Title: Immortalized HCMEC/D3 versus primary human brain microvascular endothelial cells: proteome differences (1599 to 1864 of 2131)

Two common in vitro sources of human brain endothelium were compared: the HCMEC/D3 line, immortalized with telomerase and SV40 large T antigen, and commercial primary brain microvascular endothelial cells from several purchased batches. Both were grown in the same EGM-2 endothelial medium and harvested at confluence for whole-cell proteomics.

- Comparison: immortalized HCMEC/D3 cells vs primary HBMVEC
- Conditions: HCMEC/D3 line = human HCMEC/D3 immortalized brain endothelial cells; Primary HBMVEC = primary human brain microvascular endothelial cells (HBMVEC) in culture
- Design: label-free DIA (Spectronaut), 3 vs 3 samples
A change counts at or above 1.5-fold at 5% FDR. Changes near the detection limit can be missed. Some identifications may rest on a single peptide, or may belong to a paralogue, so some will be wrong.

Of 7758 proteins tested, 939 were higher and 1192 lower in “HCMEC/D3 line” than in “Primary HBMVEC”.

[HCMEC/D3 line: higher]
Symbol	Accession	Protein name	Fold change	Same direction in	q
ZNF592	Q92610	Zinc finger protein 592	1.6×	3/3	0.006
H2BC3	P33778	Histone H2B type 1-B	1.6×	3/3	0.0009
SRGAP1	Q7Z6B7	SLIT-ROBO Rho GTPase-activating protein 1	1.6×	3/3	0.003
TP53BP2	Q13625	Apoptosis-stimulating of p53 protein 2	1.6×	3/3	0.02
SUPT7L	O94864	STAGA complex 65 subunit gamma	1.6×	3/3	0.02
STK4	Q13043	Serine/threonine-protein kinase 4	1.6×	3/3	0.001
GGA2	Q9UJY4	ADP-ribosylation factor-binding protein GGA2	1.6×	3/3	0.006
ZNF281	Q9Y2X9	Zinc finger protein 281	1.6×	3/3	0.009
SZRD1	Q7Z422	SUZ RNA-binding domain-containing	1.6×	3/3	0.0002
STAT1	P42224	Signal transducer and activator of transcription 1-alpha/beta	1.6×	3/3	0.03
LACTB	P83111	Serine beta-lactamase-like protein LACTB, mitochondrial	1.6×	3/3	0.007
HLA-B	P01889	HLA class I histocompatibility antigen, B alpha chain	1.6×	3/3	0.02
RBMX2	Q9Y388	RNA-binding motif protein, X-linked 2	1.6×	3/3	0.05
APPBP2	Q92624	Amyloid protein-binding protein 2	1.6×	3/3	0.02
SYNE2	Q8WXH0	Nesprin-2	1.6×	3/3	0.003
SRCAP	Q6ZRS2	Helicase SRCAP	1.6×	3/3	0.003
LIN37	Q96GY3	Protein lin-37 homolog	1.6×	3/3	0.03
DOCK7	Q96N67	Dedicator of cytokinesis protein 7	1.6×	3/3	0.0006
NSUN6	Q8TEA1	tRNA (cytosine(72)-C(5))-methyltransferase NSUN6	1.6×	3/3	0.04
MORF4L2	Q15014	Mortality factor 4-like protein 2	1.6×	3/3	0.01
CREB1	P16220	Cyclic AMP-responsive element-binding protein 1	1.6×	3/3	0.004
COA4	Q9NYJ1	Cytochrome c oxidase assembly factor 4 homolog, mitochondrial	1.6×	3/3	0.001
ZMYND11	Q15326	Zinc finger MYND domain-containing protein 11	1.6×	3/3	0.005
MSH2	P43246	DNA mismatch repair protein Msh2	1.6×	3/3	0.0002
CLEC2B	Q92478	C-type lectin domain family 2 member B	1.6×	3/3	0.009
PDZD11	Q5EBL8	PDZ domain-containing protein 11	1.6×	3/3	0.001
ORC5	O43913	Origin recognition complex subunit 5	1.6×	3/3	0.002
PHC3	Q8NDX5	Polyhomeotic-like protein 3	1.6×	3/3	0.02
ZC3H8	Q8N5P1	Zinc finger CCCH domain-containing protein 8	1.6×	3/3	0.03
PHKA2	P46019	Phosphorylase b kinase regulatory subunit alpha, liver isoform	1.6×	3/3	0.02
ZNF24	P17028	Zinc finger protein 24	1.6×	3/3	0.03
LMO7	Q8WWI1	LIM domain only protein 7	1.6×	3/3	0.01
GLIPR1	P48060	Glioma pathogenesis-related protein 1	1.6×	3/3	0.04
RPA1	P27694	Replication protein A 70 kDa DNA-binding subunit	1.6×	3/3	0.0001
FOXP1	Q9H334	Forkhead box protein P1	1.6×	3/3	0.01
POLE4	Q9NR33	DNA polymerase epsilon subunit 4	1.6×	3/3	0.006
PRMT3	O60678	Protein arginine N-methyltransferase 3	1.6×	3/3	0.03
CGGBP1	Q9UFW8	CGG triplet repeat-binding protein 1	1.6×	3/3	0.0006
MTA2	O94776	Metastasis-associated protein MTA2	1.6×	3/3	0.0003
RLF	Q13129	Zinc finger protein Rlf	1.6×	3/3	0.03
RPS27	P42677	Small ribosomal subunit protein eS27	1.6×	3/3	0.003
AFTPH	Q6ULP2	Aftiphilin	1.6×	3/3	0.002
SPIN4	Q56A73	Spindlin-4	1.6×	3/3	0.04
RUNX1	Q01196	Runt-related transcription factor 1	1.6×	3/3	0.01
SERF2	P84101	Small EDRK-rich factor 2	1.6×	3/3	0.04
KDM2A	Q9Y2K7	Lysine-specific demethylase 2A	1.6×	3/3	0.01
SP3	Q02447	Transcription factor Sp3	1.6×	3/3	0.009
ORC3	Q9UBD5	Origin recognition complex subunit 3	1.6×	3/3	0.005
FAF1	Q9UNN5	FAS-associated factor 1	1.6×	3/3	0.0004
SP1	P08047	Transcription factor Sp1	1.6×	3/3	0.01
CCDC77	Q9BR77	Coiled-coil domain-containing protein 77	1.6×	3/3	0.05
CHD8	Q9HCK8	Chromodomain-helicase-DNA-binding protein 8	1.6×	3/3	0.004
GINS4	Q9BRT9	DNA replication complex GINS protein SLD5	1.6×	3/3	0.007
IRF2BPL	Q9H1B7	Probable E3 ubiquitin-protein ligase IRF2BPL	1.6×	3/3	0.001
NFX1	Q12986	Transcriptional repressor NF-X1	1.6×	3/3	0.05
POM121	Q96HA1	Nuclear envelope pore membrane protein POM 121	1.6×	3/3	0.008
NANS	Q9NR45	N-acetylneuraminate-9-phosphate synthase	1.6×	3/3	0.003
USP22	Q9UPT9	Ubiquitin carboxyl-terminal hydrolase 22	1.6×	3/3	0.04
RNASEH2A	O75792	Ribonuclease H2 subunit A	1.6×	3/3	0.001
ASB6	Q9NWX5	Ankyrin repeat and SOCS box protein 6	1.6×	3/3	0.03
EZR	P15311	Ezrin	1.6×	3/3	0.0002
PEX19	P40855	Peroxisomal biogenesis factor 19	1.6×	3/3	0.004
ZZZ3	Q8IYH5	ZZ-type zinc finger-containing protein 3	1.6×	3/3	0.03
PHF23	Q9BUL5	PHD finger protein 23	1.6×	3/3	0.007
PTAR1	Q7Z6K3	Protein prenyltransferase alpha subunit repeat-containing protein 1	1.6×	3/3	0.005
CPEB2	Q7Z5Q1	Cytoplasmic polyadenylation element-binding protein 2	1.6×	3/3	0.02
ENO2	P09104	Gamma-enolase	1.6×	3/3	0.003
NASP	P49321	Nuclear autoantigenic sperm protein	1.6×	3/3	0.0007
HIRIP3	Q9BW71	HIRA-interacting protein 3	1.6×	3/3	0.006
RFC1	P35251	Replication factor C subunit 1	1.6×	3/3	0.0002
CEP192	Q8TEP8	Centrosomal protein of 192 kDa	1.6×	3/3	0.004
DUT	P33316	Deoxyuridine 5'-triphosphate nucleotidohydrolase, mitochondrial	1.6×	3/3	0.002
DNMT1	P26358	DNA (cytosine-5)-methyltransferase 1	1.6×	3/3	0.004
DHODH	Q02127	Dihydroorotate dehydrogenase (quinone), mitochondrial	1.6×	3/3	0.0004
STK10	O94804	Serine/threonine-protein kinase 10	1.6×	3/3	0.002
RTN4	Q9NQC3	Reticulon-4	1.6×	3/3	0.0006
PRKCA	P17252	Protein kinase C alpha type	1.6×	3/3	0.002
SMC1A	Q14683	Structural maintenance of chromosomes protein 1A	1.6×	3/3	0.0004
LONP2	Q86WA8	Lon protease homolog 2, peroxisomal	1.6×	3/3	0.03
WARS2	Q9UGM6	Tryptophan--tRNA ligase, mitochondrial	1.6×	3/3	0.02
CDC73	Q6P1J9	Parafibromin	1.6×	3/3	0.0002
POLR3C	Q9BUI4	DNA-directed RNA polymerase III subunit RPC3	1.6×	3/3	0.004
TFE3	P19532	Transcription factor E3	1.6×	3/3	0.0006
LPCAT3	Q6P1A2	Lysophospholipid acyltransferase 5	1.6×	3/3	0.03
LIN9	Q5TKA1	Protein lin-9 homolog	1.6×	3/3	0.02
PTPRG	P23470	Receptor-type tyrosine-protein phosphatase gamma	1.5×	3/3	0.04
CWC22	Q9HCG8	Pre-mRNA-splicing factor CWC22 homolog	1.5×	3/3	0.02
SNAPC3	Q92966	snRNA-activating protein complex subunit 3	1.5×	3/3	0.04
SLC20A1	Q8WUM9	Sodium-dependent phosphate transporter 1	1.5×	3/3	0.01
POLD3	Q15054	DNA polymerase delta subunit 3	1.5×	3/3	0.001
LACTB2	Q53H82	Endoribonuclease LACTB2	1.5×	3/3	0.007
KIN	O60870	DNA/RNA-binding protein KIN17	1.5×	3/3	0.0007
HLCS	P50747	Biotin--protein ligase	1.5×	3/3	0.03
CARHSP1	Q9Y2V2	Calcium-regulated heat-stable protein 1	1.5×	3/3	0.005
MRPL23	Q16540	Large ribosomal subunit protein uL23m	1.5×	3/3	0.002
MORF4L1	Q9UBU8	Mortality factor 4-like protein 1	1.5×	3/3	0.0003
BCAR3	O75815	Breast cancer anti-estrogen resistance protein 3	1.5×	3/3	0.03
H4C1	P62805	Histone H4	1.5×	3/3	0.0002
CIP2A	Q8TCG1	Protein CIP2A	1.5×	3/3	0.0008
CPNE3	O75131	Copine-3	1.5×	3/3	0.0002
TSR2	Q969E8	Pre-rRNA-processing protein TSR2 homolog	1.5×	3/3	0.02
SNX8	Q9Y5X2	Sorting nexin-8	1.5×	3/3	0.004
FANCG	O15287	Fanconi anemia group G protein	1.5×	3/3	0.04
DNAJB1	P25685	DnaJ homolog subfamily B member 1	1.5×	3/3	0.0002
DHRS7B	Q6IAN0	Dehydrogenase/reductase SDR family member 7B	1.5×	3/3	0.04
COL6A3	P12111	Collagen alpha-3(VI) chain	1.5×	3/3	0.04
ARNT	P27540	Aryl hydrocarbon receptor nuclear translocator	1.5×	3/3	0.003
MSH6	P52701	DNA mismatch repair protein Msh6	1.5×	3/3	0.0007
EXOSC8	Q96B26	Exosome complex component RRP43	1.5×	3/3	0.001
MBD3	O95983	Methyl-CpG-binding domain protein 3	1.5×	3/3	0.005
WDR13	Q9H1Z4	WD repeat-containing protein 13	1.5×	3/3	0.02
FARP2	O94887	FERM, ARHGEF and pleckstrin domain-containing protein 2	1.5×	3/3	0.05
PRKAB1	Q9Y478	5'-AMP-activated protein kinase subunit beta-1	1.5×	3/3	0.02
MCAT	Q8IVS2	Malonyl-CoA-acyl carrier protein transacylase, mitochondrial	1.5×	3/3	0.008
CNBP	P62633	CCHC-type zinc finger nucleic acid binding protein	1.5×	3/3	0.009
PPM1B	O75688	Protein phosphatase 1B	1.5×	3/3	0.004
KEAP1	Q14145	Kelch-like ECH-associated protein 1	1.5×	3/3	0.01
PRKCI	P41743	Protein kinase C iota type	1.5×	3/3	0.002
ENO3	P13929	Beta-enolase	1.5×	3/3	0.007
CENPB	P07199	Major centromere autoantigen B	1.5×	3/3	0.001
KIAA1143	Q96AT1	Uncharacterized protein KIAA1143	1.5×	3/3	0.01
TRMT6	Q9UJA5	tRNA (adenine(58)-N(1))-methyltransferase non-catalytic subunit TRM6	1.5×	3/3	0.002
TAF9	Q16594	Transcription initiation factor TFIID subunit 9	1.5×	3/3	0.005
TMA16	Q96EY4	Translation machinery-associated protein 16	1.5×	3/3	0.01
RNF40	O75150	E3 ubiquitin-protein ligase BRE1B	1.5×	3/3	0.0003
DHRS1	Q96LJ7	Dehydrogenase/reductase SDR family member 1	1.5×	3/3	0.02
MED4	Q9NPJ6	Mediator of RNA polymerase II transcription subunit 4	1.5×	3/3	0.03
NAP1L1	P55209	Nucleosome assembly protein 1-like 1	1.5×	3/3	0.003
SCD	O00767	Stearoyl-CoA desaturase	1.5×	3/3	0.004
FANCE	Q9HB96	Fanconi anemia group E protein	1.5×	3/3	0.04
POMK	Q9H5K3	Protein O-mannose kinase	1.5×	3/3	0.02
FOXJ3	Q9UPW0	Forkhead box protein J3	1.5×	3/3	0.003
SMC3	Q9UQE7	Structural maintenance of chromosomes protein 3	1.5×	3/3	0.0006

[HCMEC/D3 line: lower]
Gene	Accession	Protein name	Fold change	Same direction in	q
DTX3	Q8N9I9	Probable E3 ubiquitin-protein ligase DTX3	1.8×	3/3	0.03
FUT11	Q495W5	GDP-fucose protein O-fucosyltransferase 4	1.8×	3/3	0.01
VASP	P50552	Vasodilator-stimulated phosphoprotein	1.8×	3/3	0.0006
KLC1	Q07866	Kinesin light chain 1	1.8×	3/3	9e-05
PDIA3	P30101	Protein disulfide-isomerase A3	1.8×	3/3	4e-05
PAK4	O96013	Serine/threonine-protein kinase PAK 4	1.8×	3/3	0.0003
CDC42BPA	Q5VT25	Serine/threonine-protein kinase MRCK alpha	1.8×	3/3	0.0006
TPP1	O14773	Tripeptidyl-peptidase 1	1.8×	3/3	0.003
TSPAN14	Q8NG11	Tetraspanin-14	1.8×	3/3	0.0004
EFNB1	P98172	Ephrin-B1	1.8×	3/3	0.006
PPP1R9B	Q96SB3	Neurabin-2	1.8×	3/3	0.0004
STX12	Q86Y82	Syntaxin-12	1.8×	3/3	0.0002
CTNND1	O60716	Catenin delta-1	1.8×	3/3	4e-05
JAK1	P23458	Tyrosine-protein kinase JAK1	1.8×	3/3	0.0003
NOMO1	Q15155	BOS complex subunit NOMO1	1.8×	3/3	7e-05
TEP1	Q99973	Telomerase protein component 1	1.8×	3/3	0.001
PLOD3	O60568	Multifunctional procollagen lysine hydroxylase and glycosyltransferase LH3	1.8×	3/3	0.0002
PPT1	P50897	Palmitoyl-protein thioesterase 1	1.8×	3/3	0.002
SVIL	O95425	Supervillin	1.8×	3/3	0.0002
CLMN	Q96JQ2	Calmin	1.8×	3/3	0.008
MGLL	Q99685	Monoglyceride lipase	1.8×	3/3	0.0001
CCDC71L	Q8N9Z2	Coiled-coil domain-containing protein 71L	1.8×	3/3	0.01
SCPEP1	Q9HB40	Retinoid-inducible serine carboxypeptidase	1.8×	3/3	0.009
TXNDC17	Q9BRA2	Thioredoxin domain-containing protein 17	1.8×	3/3	7e-05
APLP2	Q06481	Amyloid beta precursor like protein 2	1.8×	3/3	0.0002
RAB4A	P20338	Ras-related protein Rab-4A	1.8×	3/3	0.008
HSPA5	P11021	Endoplasmic reticulum chaperone BiP	1.8×	3/3	0.0001
SH3PXD2B	A1X283	SH3 and PX domain-containing protein 2B	1.8×	2/2	0.001
HDDC3	Q8N4P3	Guanosine-3',5'-bis(diphosphate) 3'-pyrophosphohydrolase MESH1	1.8×	3/3	0.004
BCL10	O95999	B-cell lymphoma/leukemia 10	1.8×	3/3	0.001
ACYP2	P14621	Acylphosphatase-2	1.8×	3/3	0.006
ZNF428	Q96B54	Zinc finger protein 428	1.8×	3/3	7e-05
SNTB2	Q13425	Beta-2-syntrophin	1.8×	3/3	0.0001
FDFT1	P37268	Squalene synthase	1.8×	3/3	0.009
ATP6V1E1	P36543	V-type proton ATPase subunit E 1	1.8×	3/3	0.0006
PPP1R37	O75864	Protein phosphatase 1 regulatory subunit 37	1.8×	3/3	0.01
ESYT1	Q9BSJ8	Extended synaptotagmin-1	1.8×	3/3	0.001
RILPL1	Q5EBL4	RILP-like protein 1	1.8×	3/3	0.0009
TUBB6	Q9BUF5	Tubulin beta-6 chain	1.8×	3/3	0.0001
ARHGAP27	Q6ZUM4	Rho GTPase-activating protein 27	1.8×	3/3	0.02
PSMD10	O75832	26S proteasome non-ATPase regulatory subunit 10	1.8×	3/3	0.0004
HSPB8	Q9UJY1	Heat shock protein beta-8	1.8×	3/3	0.003
CPNE2	Q96FN4	Copine-2	1.8×	3/3	0.03
ASL	P04424	Argininosuccinate lyase	1.8×	3/3	0.0001
HSPA4L	O95757	Heat shock 70 kDa protein 4L	1.8×	3/3	0.0006
DNAJC5	Q9H3Z4	DnaJ homolog subfamily C member 5	1.8×	3/3	0.01
TM6SF1	Q9BZW5	Transmembrane 6 superfamily member 1	1.8×	3/3	0.03
FAM107B	Q9H098	Protein FAM107B	1.8×	3/3	0.003
SHTN1	A0MZ66	Shootin-1	1.8×	2/2	0.001
MTHFD1L	Q6UB35	Monofunctional C1-tetrahydrofolate synthase, mitochondrial	1.8×	3/3	0.0007
RAPGEF1	Q13905	Rap guanine nucleotide exchange factor 1	1.8×	3/3	0.02
GSR	P00390	Glutathione reductase, mitochondrial	1.8×	3/3	0.0002
MAGED2	Q9UNF1	Melanoma-associated antigen D2	1.8×	3/3	0.001
TTC38	Q5R3I4	Tetratricopeptide repeat protein 38	1.8×	3/3	0.02
DPYSL3	Q14195	Dihydropyrimidinase-related protein 3	1.8×	3/3	0.0003
SEC61B	P60468	Protein transport protein Sec61 subunit beta	1.8×	3/3	0.0002
CEP68	Q76N32	Centrosomal protein of 68 kDa	1.8×	3/3	0.02
SPTLC1	O15269	Serine palmitoyltransferase 1	1.8×	3/3	0.0001
PARVB	Q9HBI1	Beta-parvin	1.8×	3/3	0.0006
PAPSS2	O95340	Bifunctional 3'-phosphoadenosine 5'-phosphosulfate synthase 2	1.8×	3/3	0.001
PPIC	P45877	Peptidyl-prolyl cis-trans isomerase C	1.8×	3/3	0.001
BLVRB	P30043	Flavin reductase (NADPH)	1.8×	3/3	0.0003
C19orf47	Q8N9M1	Uncharacterized protein C19orf47	1.8×	3/3	0.01
PNMA1	Q8ND90	Paraneoplastic antigen Ma1	1.8×	3/3	0.03
CDH11	P55287	Cadherin-11	1.8×	3/3	0.02
CCDC85C	A6NKD9	Coiled-coil domain-containing protein 85C	1.8×	2/2	0.02
FOLH1/FOLH1B	Q04609	Glutamate carboxypeptidase 2	1.8×	3/3	0.02
ZFYVE21	Q9BQ24	Zinc finger FYVE domain-containing protein 21	1.8×	3/3	0.001
VPS35L	Q7Z3J2	VPS35 endosomal protein-sorting factor-like	1.8×	3/3	0.0004
AGAP3	Q96P47	Arf-GAP with GTPase, ANK repeat and PH domain-containing protein 3	1.8×	3/3	0.0007
FNBP1L	Q5T0N5	Formin-binding protein 1-like	1.8×	3/3	0.003
NBEAL2	Q6ZNJ1	Neurobeachin-like protein 2	1.8×	3/3	0.0003
PITPNA	Q00169	Phosphatidylinositol transfer protein alpha isoform	1.8×	3/3	0.0005
SUMF2	Q8NBJ7	Inactive C-alpha-formylglycine-generating enzyme 2	1.7×	3/3	0.002
NRGN	Q92686	Neurogranin	1.7×	3/3	0.01
TBCEL	Q5QJ74	Tubulin-specific chaperone cofactor E-like protein	1.7×	3/3	0.001
STAT3	P40763	Signal transducer and activator of transcription 3	1.7×	3/3	0.0002
DNAAF5	Q86Y56	Dynein axonemal assembly factor 5	1.7×	3/3	0.001
PPP6R1	Q9UPN7	Serine/threonine-protein phosphatase 6 regulatory subunit 1	1.7×	3/3	0.002
TMEM179B	Q7Z7N9	Transmembrane protein 179B	1.7×	3/3	0.0007
HOMER1	Q86YM7	Homer protein homolog 1	1.7×	3/3	0.004
LAMC1	P11047	Laminin subunit gamma-1	1.7×	3/3	0.001
IRAK4	Q9NWZ3	Interleukin-1 receptor-associated kinase 4	1.7×	3/3	0.002
EHD3	Q9NZN3	EH domain-containing protein 3	1.7×	3/3	0.0002
HLA-H	P01893	Putative HLA class I histocompatibility antigen, alpha chain H	1.7×	3/3	0.02
TRIM16	O95361	Tripartite motif-containing protein 16	1.7×	3/3	0.003
CLCN3	P51790	H(+)/Cl(-) exchange transporter 3	1.7×	3/3	0.03
NUCB2	P80303	Nucleobindin-2	1.7×	3/3	0.0003
COBLL1	Q53SF7	Cordon-bleu protein-like 1	1.7×	3/3	0.0007
CCDC25	Q86WR0	Coiled-coil domain-containing protein 25	1.7×	3/3	0.0009
ACTR1B	P42025	Beta-centractin	1.7×	3/3	0.01
PERP	Q96FX8	p53 apoptosis effector related to PMP-22	1.7×	3/3	0.04
GPX8	Q8TED1	Probable glutathione peroxidase 8	1.7×	3/3	0.003
CTSA	P10619	Lysosomal protective protein	1.7×	3/3	0.002
MSRA	Q9UJ68	Mitochondrial peptide methionine sulfoxide reductase	1.7×	3/3	0.004
DCP1B	Q8IZD4	mRNA-decapping enzyme 1B	1.7×	3/3	0.02
NDRG1	Q92597	Protein NDRG1	1.7×	3/3	0.002
NHSL1	Q5SYE7	NHS-like protein 1	1.7×	3/3	0.001
PON2	Q15165	Serum paraoxonase/arylesterase 2	1.7×	3/3	0.0007
NRP1	O14786	Neuropilin-1	1.7×	3/3	0.0009
GSTP1	P09211	Glutathione S-transferase P	1.7×	3/3	0.0003
DCAF10	Q5QP82	DDB1- and CUL4-associated factor 10	1.7×	3/3	0.04
PRKCE	Q02156	Protein kinase C epsilon type	1.7×	3/3	0.03
PLCB3	Q01970	1-phosphatidylinositol 4,5-bisphosphate phosphodiesterase beta-3	1.7×	3/3	0.0002
CCDC90B	Q9GZT6	Coiled-coil domain-containing protein 90B, mitochondrial	1.7×	3/3	0.002
EPHB2	P29323	Ephrin type-B receptor 2	1.7×	3/3	0.0003
ARHGAP4	P98171	Rho GTPase-activating protein 4	1.7×	3/3	0.04
PPP5C	P53041	Serine/threonine-protein phosphatase 5	1.7×	3/3	0.0002
TANK	Q92844	TRAF family member-associated NF-kappa-B activator	1.7×	3/3	0.004
PLS3	P13797	Plastin-3	1.7×	3/3	0.0002
CEMIP	Q8WUJ3	Cell migration-inducing and hyaluronan-binding protein	1.7×	3/3	0.005
ZEB1	P37275	Zinc finger E-box-binding homeobox 1	1.7×	3/3	0.0008
MDM2	Q00987	E3 ubiquitin-protein ligase Mdm2	1.7×	3/3	0.02
QKI	Q96PU8	KH domain-containing RNA-binding protein QKI	1.7×	3/3	0.0002
ACOT13	Q9NPJ3	Acyl-coenzyme A thioesterase 13	1.7×	3/3	0.005
LMCD1	Q9NZU5	LIM and cysteine-rich domains protein 1	1.7×	3/3	0.004
DPP7	Q9UHL4	Dipeptidyl peptidase 2	1.7×	3/3	0.03
TMED9	Q9BVK6	Transmembrane emp24 domain-containing protein 9	1.7×	3/3	4e-05
MOCS3	O95396	Adenylyltransferase and sulfurtransferase MOCS3	1.7×	3/3	0.04
SEC61G	P60059	Protein transport protein Sec61 subunit gamma	1.7×	3/3	7e-05
BCAP29	Q9UHQ4	B-cell receptor-associated protein 29	1.7×	3/3	0.0002
RAB32	Q13637	Ras-related protein Rab-32	1.7×	3/3	0.002
AVEN	Q9NQS1	Cell death regulator Aven	1.7×	3/3	0.0003
SLC12A2	P55011	Solute carrier family 12 member 2	1.7×	3/3	0.0007
GLB1	P16278	Beta-galactosidase	1.7×	3/3	0.0006
PCCB	P05166	Propionyl-CoA carboxylase beta chain, mitochondrial	1.7×	3/3	0.002
ARF4	P18085	ADP-ribosylation factor 4	1.7×	3/3	0.0006
GSDME	O60443	Gasdermin-E	1.7×	3/3	0.003
TTN	Q8WZ42	Titin	1.7×	3/3	0.01
CROCC	Q5TZA2	Rootletin	1.7×	3/3	0.0007
LYPLA2	O95372	Acyl-protein thioesterase 2	1.7×	3/3	0.02
YES1	P07947	Tyrosine-protein kinase Yes	1.7×	3/3	0.002
KLHL13	Q9P2N7	Kelch-like protein 13	1.7×	3/3	0.005